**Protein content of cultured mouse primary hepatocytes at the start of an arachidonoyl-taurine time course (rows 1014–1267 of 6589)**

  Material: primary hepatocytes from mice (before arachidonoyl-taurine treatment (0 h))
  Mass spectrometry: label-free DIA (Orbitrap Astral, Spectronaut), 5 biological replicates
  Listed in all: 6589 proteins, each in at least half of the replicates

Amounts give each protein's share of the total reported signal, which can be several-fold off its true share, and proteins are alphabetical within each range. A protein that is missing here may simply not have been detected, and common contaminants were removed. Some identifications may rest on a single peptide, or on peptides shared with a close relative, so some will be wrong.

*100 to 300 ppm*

| Gene | Accession | Protein name |
| --- | --- | --- |
| Abca2 | P41234 | ATP-binding cassette sub-family A member 2 |
| Acad12 | D3Z7X0 | Acyl-Coenzyme A dehydrogenase family, member 12 |
| Acot4 | Q8BWN8 | Peroxisomal succinyl-coenzyme A thioesterase |
| Acsf3 | Q3URE1 | Malonate--CoA ligase ACSF3, mitochondrial |
| Adk | P55264 | Adenosine kinase |
| Alyref2 | Q9JJW6 | Aly/REF export factor 2 |
| Anpep | P97449 | Aminopeptidase N |
| Apmap | Q9D7N9 | Adipocyte plasma membrane-associated protein |
| Apoc3 | P33622 | Apolipoprotein C-III |
| Arsb | P50429 | Arylsulfatase B |
| Atl3 | Q91YH5 | Atlastin-3 |
| Atp6v1b2 | P62814 | V-type proton ATPase subunit B, brain isoform |
| Baiap2 | Q8BKX1 | BAR/IMD domain-containing adapter protein 2 |
| Bcl2l13 | P59017 | Bcl-2-like protein 13 |
| Cct5 | P80316 | T-complex protein 1 subunit epsilon |
| Cct6a | P80317 | T-complex protein 1 subunit zeta |
| Cd82 | P40237 | CD82 antigen |
| Cltb | Q6IRU5 | Clathrin light chain B |
| Coa3 | Q9D2R6 | Cytochrome c oxidase assembly factor 3 homolog, mitochondrial |
| Coasy | Q9DBL7 | Bifunctional coenzyme A synthase |
| Coro1c | Q9WUM4 | Coronin-1C |
| Cryz | P47199 | Quinone oxidoreductase |
| Ctnna2 | Q61301 | Catenin alpha-2 |
| Ctsc | P97821 | Dipeptidyl peptidase 1 |
| Cyp4f16 | Q99N17 | Cytochrome P450 CYP4F16 |
| Ddrgk1 | Q80WW9 | DDRGK domain-containing protein 1 |
| Dmac1 | Q9CQ00 | Distal membrane-arm assembly complex protein 1 |
| Dnaja1 | P63037 | DnaJ homolog subfamily A member 1 |
| Eif2s1 | Q6ZWX6 | Eukaryotic translation initiation factor 2 subunit 1 |
| Eif2s2 | Q99L45 | Eukaryotic translation initiation factor 2 subunit 2 |
| Emc8 | O70378 | ER membrane protein complex subunit 8 |
| Ero1a | Q8R180 | ERO1-like protein alpha |
| Esd | Q9R0P3 | S-formylglutathione hydrolase |
| F2 | P19221 | Prothrombin |
| Fdps | Q920E5 | Farnesyl pyrophosphate synthase |
| Fubp1 | Q91WJ8 | Far upstream element-binding protein 1 |
| Gar1 | Q9CY66 | H/ACA ribonucleoprotein complex subunit 1 |
| Gnb1 | P62874 | Guanine nucleotide-binding protein G(I)/G(S)/G(T) subunit beta-1 |
| Gstm3 | P19639 | Glutathione S-transferase Mu 3 |
| Gtf3c1 | Q8K284 | General transcription factor 3C polypeptide 1 |
| Gusb | P12265 | Beta-glucuronidase |
| H2ac21 | Q64522 | Histone H2A type 2-B |
| Hgd | O09173 | Homogentisate 1,2-dioxygenase |
| Hnrnpa0 | Q9CX86 | Heterogeneous nuclear ribonucleoprotein A0 |
| Isca2 | Q9DCB8 | Iron-sulfur cluster assembly 2 homolog, mitochondrial |
| Iscu | Q9D7P6 | Iron-sulfur cluster assembly enzyme ISCU |
| Lyrm4 | Q8K215 | LYR motif-containing protein 4 |
| Mif | P34884 | Macrophage migration inhibitory factor |
| Mmab | Q9D273 | Corrinoid adenosyltransferase MMAB |
| Mtco1 | P00397 | Cytochrome c oxidase subunit 1 |
| Nhp2 | Q9CRB2 | H/ACA ribonucleoprotein complex subunit 2 |
| Nop58 | Q6DFW4 | Nucleolar protein 58 |
| Nsdhl | Q9R1J0 | Sterol-4-alpha-carboxylate 3-dehydrogenase, decarboxylating |
| Numa1 | E9Q7G0 | Nuclear mitotic apparatus protein 1 |
| Orm1 | Q60590 | Alpha-1-acid glycoprotein 1 |
| Pals2 | Q9JLB0 | Protein PALS2 |
| Pitrm1 | Q8K411 | Presequence protease, mitochondrial |
| Pklr | P53657 | Pyruvate kinase PKLR |
| Pkp2 | Q9CQ73 | Plakophilin-2 |
| Pmpca | Q9DC61 | Mitochondrial-processing peptidase subunit alpha |
| Ppa1 | Q9D819 | Inorganic pyrophosphatase |
| Q8VE95 | Q8VE95 | UPF0598 protein C8orf82 homolog |
| Q91V76 | Q91V76 | Ester hydrolase C11orf54 homolog |
| Rab6a | P35279 | Ras-related protein Rab-6A |
| Ran | P62827 | GTP-binding nuclear protein Ran |
| Rbbp4 | Q60972 | Histone-binding protein RBBP4 |
| Rbm14 | Q8C2Q3 | RNA-binding protein 14 |
| Rhot1 | Q8BG51 | Mitochondrial Rho GTPase 1 |
| Rpl18a | P62717 | Large ribosomal subunit protein eL20 |
| Rpl19 | P84099 | Large ribosomal subunit protein eL19 |
| Rpl21 | O09167 | Large ribosomal subunit protein eL21 |
| Rpl35a | O55142 | Large ribosomal subunit protein eL33 |
| Rras | P10833 | Ras-related protein R-Ras |
| Rtn3 | Q9ES97 | Reticulon-3 |
| Rtn4 | Q99P72 | Reticulon-4 |
| S100a13 | P97352 | Protein S100-A13 |
| Septin2 | P42208 | Septin-2 |
| Sf1 | Q64213 | Splicing factor 1 |
| Sf3a1 | Q8K4Z5 | Splicing factor 3A subunit 1 |
| Sf3a3 | Q9D554 | Splicing factor 3A subunit 3 |
| Slirp | Q9D8T7 | SRA stem-loop-interacting RNA-binding protein, mitochondrial |
| Snrpa1 | P57784 | U2 small nuclear ribonucleoprotein A' |
| Spcs1 | Q9D958 | Signal peptidase complex subunit 1 |
| Srsf5 | O35326 | Serine/arginine-rich splicing factor 5 |
| Ssr3 | Q9DCF9 | Translocon-associated protein subunit gamma |
| Tcp1 | P11983 | T-complex protein 1 subunit alpha |
| Tln1 | P26039 | Talin-1 |
| Tm9sf2 | P58021 | Transmembrane 9 superfamily member 2 |
| Tomm40 | Q9QYA2 | Mitochondrial import receptor subunit TOM40 homolog |
| Tpm2 | P58774 | Tropomyosin beta chain |

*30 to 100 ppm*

| Gene | Accession | Description |
| --- | --- | --- |
| A1cf | Q5YD48 | APOBEC1 complementation factor |
| Abcb4 | P21440 | Phosphatidylcholine translocator ABCB4 |
| Abcb7 | Q61102 | Iron-sulfur clusters transporter ABCB7, mitochondrial |
| Abcc2 | Q8VI47 | ATP-binding cassette sub-family C member 2 |
| Abcd2 | Q61285 | ATP-binding cassette sub-family D member 2 |
| Acot12 | Q9DBK0 | Acetyl-coenzyme A thioesterase |
| Acot8 | P58137 | Acyl-coenzyme A thioesterase 8 |
| Akap1 | O08715 | A-kinase anchor protein 1, mitochondrial |
| Aldoa | P05064 | Fructose-bisphosphate aldolase A |
| Ap1b1 | O35643 | AP-1 complex subunit beta-1 |
| Apol9a | Q8VDU3 | Apol9a protein |
| Aqp8 | P56404 | Aquaporin-8 |
| Arpc5 | Q9CPW4 | Actin-related protein 2/3 complex subunit 5 |
| Arpc5l | Q9D898 | Actin-related protein 2/3 complex subunit 5-like protein |
| Atox1 | O08997 | Copper transport protein ATOX1 |
| Atp5if1 | O35143 | ATPase inhibitor, mitochondrial |
| Atp6v1g1 | Q9CR51 | V-type proton ATPase subunit G 1 |
| Banf1 | O54962 | Barrier-to-autointegration factor |
| Bclaf1 | Q8K019 | Bcl-2-associated transcription factor 1 |
| Cct7 | P80313 | T-complex protein 1 subunit eta |
| Cd1d1 | P11609 | Antigen-presenting glycoprotein CD1d1 |
| Cdc5l | Q6A068 | Cell division cycle 5-like protein |
| Cers2 | Q924Z4 | Ceramide synthase 2 |
| Cgn | P59242 | Cingulin |
| Clpb | Q60649 | Mitochondrial disaggregase |
| Colgalt1 | Q8K297 | Procollagen galactosyltransferase 1 |
| Coro1b | Q9WUM3 | Coronin-1B |
| Cox17 | P56394 | Cytochrome c oxidase copper chaperone |
| Cox20 | Q9D7J4 | Cytochrome c oxidase assembly protein COX20, mitochondrial |
| Cryzl2 | Q3UNZ8 | Quinone oxidoreductase-like protein 2 |
| Ctsf | Q9R013 | Cathepsin F |
| Cyp2c67 | Q569X9 | Cytochrome P450, family 2, subfamily c, polypeptide 67 |
| Cyp3a16 | Q64481 | Cytochrome P450 3A16 |
| Dad1 | P61804 | Dolichyl-diphosphooligosaccharide--protein glycosyltransferase subunit DAD1 |
| Dap3 | Q9ER88 | Small ribosomal subunit protein mS29 |
| Dcakd | Q8BHC4 | Dephospho-CoA kinase domain-containing protein |
| Ddx1 | Q91VR5 | ATP-dependent RNA helicase DDX1 |
| Dhrs7 | Q9CXR1 | Dehydrogenase/reductase SDR family member 7 |
| Dhrs7b | Q99J47 | Dehydrogenase/reductase SDR family member 7B |
| Dnaja2 | Q9QYJ0 | DnaJ homolog subfamily A member 2 |
| Dnttip2 | Q8R2M2 | Deoxynucleotidyltransferase terminal-interacting protein 2 |
| Dstn | Q9R0P5 | Destrin |
| Eef2 | P58252 | Elongation factor 2 |
| Eif2s3x | Q9Z0N1 | Eukaryotic translation initiation factor 2 subunit 3, X-linked |
| Eif3c | Q8R1B4 | Eukaryotic translation initiation factor 3 subunit C |
| Eml5 | Q8BQM8 | Echinoderm microtubule-associated protein-like 5 |
| Erlin2 | Q8BFZ9 | Erlin-2 |
| Farp2 | Q91VS8 | FERM, ARHGEF and pleckstrin domain-containing protein 2 |
| Fau | P62862 | Ubiquitin-like FUBI-ribosomal protein eS30 fusion protein |
| Fis1 | Q9CQ92 | Mitochondrial fission 1 protein |
| Fkbp8 | O35465 | Peptidyl-prolyl cis-trans isomerase FKBP8 |
| Flot2 | Q60634 | Flotillin-2 |
| Fxn | O35943 | Frataxin, mitochondrial |
| G3bp1 | P97855 | Ras GTPase-activating protein-binding protein 1 |
| G3bp2 | P97379 | Ras GTPase-activating protein-binding protein 2 |
| Ggcx | Q9QYC7 | Vitamin K-dependent gamma-carboxylase |
| Ghitm | Q91VC9 | Growth hormone-inducible transmembrane protein |
| Gnas | Q6R0H7 | Guanine nucleotide-binding protein G(s) subunit alpha isoforms XLas |
| Got1 | P05201 | Aspartate aminotransferase, cytoplasmic |
| Gsto1 | O09131 | Glutathione S-transferase omega-1 |
| Hint1 | P70349 | Adenosine 5'-monophosphoramidase HINT1 |
| Hmgb1 | P63158 | High mobility group protein B1 |
| Hspb1 | P14602 | Heat shock protein beta-1 |
| Iah1 | Q9DB29 | Isoamyl acetate-hydrolyzing esterase 1 homolog |
| Idh3g | P70404 | Isocitrate dehydrogenase [NAD] subunit gamma 1, mitochondrial |
| Lpcat3 | Q91V01 | Lysophospholipid acyltransferase 5 |
| Ly6e | Q64253 | Lymphocyte antigen 6E |
| Lyplal1 | Q3UFF7 | Lysophospholipase-like protein 1 |
| M6pr | P24668 | Cation-dependent mannose-6-phosphate receptor |
| Magt1 | Q9CQY5 | Dolichyl-diphosphooligosaccharide--protein glycosyltransferase subunit MAGT1 |
| Man1a1 | P45700 | Mannosyl-oligosaccharide 1,2-alpha-mannosidase IA |
| Mcfd2 | Q8K5B2 | Multiple coagulation factor deficiency protein 2 homolog |
| Mia2 | Q91ZV0 | Melanoma inhibitory activity protein 2 |
| Mrpl11 | Q9CQF0 | Large ribosomal subunit protein uL11m |
| Mrps22 | Q9CXW2 | Small ribosomal subunit protein mS22 |
| Mrps23 | Q8VE22 | Small ribosomal subunit protein mS23 |
| Mrps6 | P58064 | Small ribosomal subunit protein bS6m |
| Mrrf | Q9D6S7 | Ribosome-recycling factor, mitochondrial |
| Msl1 | Q6PDM1 | Male-specific lethal 1 homolog |
| mt-Nd3 | P03899 | NADH-ubiquinone oxidoreductase chain 3 |
| Mtch1 | Q791T5 | Mitochondrial carrier homolog 1 |
| Mtfp1 | Q9CRB8 | Mitochondrial fission process protein 1 |
| Mthfsl | L7N466 | 5-formyltetrahydrofolate cyclo-ligase |
| Mup3 | P04939 | Major urinary protein 3 |
| Mylk | Q6PDN3 | Myosin light chain kinase, smooth muscle |
| Myo1c | Q9WTI7 | Unconventional myosin-Ic |
| Naglu | O88325 | Alpha-N-acetylglucosaminidase |
| Ndufa3 | Q9CQ91 | NADH dehydrogenase [ubiquinone] 1 alpha subcomplex subunit 3 |
| Ndufaf4 | Q9D1H6 | NADH dehydrogenase [ubiquinone] 1 alpha subcomplex assembly factor 4 |
| Nlrx1 | Q3TL44 | NLR family member X1 |
| Nme1 | P15532 | Nucleoside diphosphate kinase A |
| Nras | P08556 | GTPase NRas |
| Nudt12 | Q9DCN1 | NAD-capped RNA hydrolase NUDT12 |
| Nudt19 | P11930 | Acyl-coenzyme A diphosphatase NUDT19 |
| Pa2g4 | P50580 | Proliferation-associated protein 2G4 |
| Pacsin3 | Q99JB8 | Protein kinase C and casein kinase II substrate protein 3 |
| Pam16 | Q9CQV1 | Mitochondrial import inner membrane translocase subunit TIM16 |
| Pdxk | Q8K183 | Pyridoxal kinase |
| Pgam1 | Q9DBJ1 | Phosphoglycerate mutase 1 |
| Poldip2 | Q91VA6 | Polymerase delta-interacting protein 2 |
| Pon2 | Q62086 | Serum paraoxonase/arylesterase 2 |
| Prkar2a | P12367 | cAMP-dependent protein kinase type II-alpha regulatory subunit |
| Psma3 | O70435 | Proteasome subunit alpha type-3 |
| Psma5 | Q9Z2U1 | Proteasome subunit alpha type-5 |
| Psmb6 | Q60692 | Proteasome subunit beta type-6 |
| Psmc3 | O88685 | 26S proteasome regulatory subunit 6A |
| Ptbp3 | Q8BHD7 | Polypyrimidine tract-binding protein 3 |
| Ptges2 | Q8BWM0 | Prostaglandin E synthase 2 |
| Ptms | Q9D0J8 | Parathymosin |
| Puf60 | Q3UEB3 | Poly(U)-binding-splicing factor PUF60 |
| Rab5b | P61021 | Ras-related protein Rab-5B |
| Rab8a | P55258 | Ras-related protein Rab-8A |
| Raly | Q64012 | RNA-binding protein Raly |
| Rpl24 | Q8BP67 | Large ribosomal subunit protein eL24 |
| Rps27 | Q6ZWU9 | Small ribosomal subunit protein eS27 |
| RTRAF | Q9CQE8 | RNA transcription, translation and transport factor protein |
| Sacm1l | Q9EP69 | Phosphatidylinositol-3-phosphatase SAC1 |
| Sdc4 | O35988 | Syndecan-4 |
| Sdf2l1 | Q9ESP1 | Stromal cell-derived factor 2-like protein 1 |
| Sec16a | E9QAT4 | Protein transport protein Sec16A |
| Sec24c | G3X972 | SEC24 homolog C, COPII coat complex component |
| Serbp1 | Q9CY58 | SERPINE1 mRNA-binding protein 1 |
| Sf3b1 | Q99NB9 | Splicing factor 3B subunit 1 |
| Sf3b6 | P59708 | Splicing factor 3B subunit 6 |
| Shmt1 | P50431 | Serine hydroxymethyltransferase, cytosolic |
| Sirt5 | Q8K2C6 | NAD-dependent protein deacylase sirtuin-5, mitochondrial |
| Slc25a21 | Q8BZ09 | Mitochondrial 2-oxodicarboxylate carrier |
| Slc25a42 | Q8R0Y8 | Mitochondrial coenzyme A transporter SLC25A42 |
| Slc2a2 | P14246 | Solute carrier family 2, facilitated glucose transporter member 2 |
| Slc39a14 | Q75N73 | Metal cation symporter ZIP14 |
| Snap23 | O09044 | Synaptosomal-associated protein 23 |
| Snrnp200 | Q6P4T2 | U5 small nuclear ribonucleoprotein 200 kDa helicase |
| Snx3 | O70492 | Sorting nexin-3 |
| Spcs2 | Q9CYN2 | Signal peptidase complex subunit 2 |
| Srsf10 | Q9R0U0 | Serine/arginine-rich splicing factor 10 |
| Srsf6 | Q3TWW8 | Serine/arginine-rich splicing factor 6 |
| St3gal1 | P54751 | CMP-N-acetylneuraminate-beta-galactosamide-alpha-2,3-sialyltransferase 1 |
| Stip1 | Q60864 | Stress-induced-phosphoprotein 1 |
| Stx12 | Q9ER00 | Syntaxin-12 |
| Sugct | Q7TNE1 | Succinyl-CoA:glutarate CoA-transferase |
| Syncrip | Q7TMK9 | Heterogeneous nuclear ribonucleoprotein Q |
| Timm17b | Q9Z0V7 | Mitochondrial import inner membrane translocase subunit Tim17-B |
| Tm9sf4 | Q8BH24 | Transmembrane 9 superfamily member 4 |
| Tmem214 | Q8BM55 | Transmembrane protein 214 |
| Tmod3 | Q9JHJ0 | Tropomodulin-3 |
| Tmx1 | Q8VBT0 | Thioredoxin-related transmembrane protein 1 |
| Top1 | Q04750 | DNA topoisomerase 1 |
| Tpr | F6ZDS4 | Nucleoprotein TPR |
| Tsfm | Q9CZR8 | Elongation factor Ts, mitochondrial |
| Tuba4a | P68368 | Tubulin alpha-4A chain |
| U2af1 | Q9D883 | Splicing factor U2AF 35 kDa subunit |
| Ufl1 | Q8CCJ3 | E3 UFM1-protein ligase 1 |
| Ugdh | O70475 | UDP-glucose 6-dehydrogenase |
| Ugp2 | Q91ZJ5 | UTP--glucose-1-phosphate uridylyltransferase |
| Ugt1a6b | K9J7B2 | UDP-glucuronosyltransferase |
| Ugt2b35 | Q8BJL9 | UDP-glucuronosyltransferase |
| Ugt3a1 | Q3UP75 | UDP-glucuronosyltransferase 3A1 |
| Uroc1 | Q8VC12 | Urocanate hydratase |
| Uso1 | Q9Z1Z0 | General vesicular transport factor p115 |
| Vamp8 | O70404 | Vesicle-associated membrane protein 8 |
| Vars1 | Q9Z1Q9 | Valine--tRNA ligase |
| Ywhag | P61982 | 14-3-3 protein gamma |
| Zmpste24 | Q80W54 | CAAX prenyl protease 1 homolog |
| Zpr1 | Q62384 | Zinc finger protein ZPR1 |